Histone H2A-Bbd type 2/3 (H2AB2) in Homo sapiens

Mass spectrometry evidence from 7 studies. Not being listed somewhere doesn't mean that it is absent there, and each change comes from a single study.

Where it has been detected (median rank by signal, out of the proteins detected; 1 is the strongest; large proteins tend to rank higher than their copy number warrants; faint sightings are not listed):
- sperm; no. 210 of 3300 (6 studies, 53 to 480)
- semen; no. 240 of 1800 (1 study)
- SeAx cells; no. 990 of 3500 (1 study)